Title: myo9b (Myosin IXb), Danio rerio [E7FFP7]

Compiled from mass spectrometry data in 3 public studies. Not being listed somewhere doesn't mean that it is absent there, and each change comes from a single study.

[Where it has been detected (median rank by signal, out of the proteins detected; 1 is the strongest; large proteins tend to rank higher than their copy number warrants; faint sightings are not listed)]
sperm  #1900 of 4700 (1 study)
larval trunk  #2300 of 6800 (1 study)
embryo  #4300 of 7700 (1 study)